Title: HOMER3, Homer protein homolog 3 isoform X1 in Sus scrofa

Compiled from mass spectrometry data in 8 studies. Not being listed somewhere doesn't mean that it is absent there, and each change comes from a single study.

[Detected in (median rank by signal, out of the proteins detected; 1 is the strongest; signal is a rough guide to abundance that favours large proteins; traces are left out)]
- cerebral cortex — no. 1000 of 4600 (1 study)
- skeletal muscle — no. 1500 of 3000 (1 study)
- endometrium — no. 2100 of 5100 (1 study)
- anterior pituitary cells — no. 2500 of 6400 (1 study)
- lung — no. 2300 of 4600 (1 study)
- lung — no. 2800 of 6100 (1 study)
- longissimus dorsi muscle — no. 2900 of 5100 (1 study)
- caudate nucleus — no. 3300 of 5100 (1 study)
- pancreatic ductal organoids — no. 4300 of 8300 (1 study)

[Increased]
- 6 months vs 0 months old, large-body Lijiang pigs — longissimus dorsi muscle of large-body Lijiang pigs — 1.6x (n=3)
- 6 months vs 0 months old, small-body Lijiang pigs — longissimus dorsi muscle of small-body Lijiang pigs — 2x (n=3)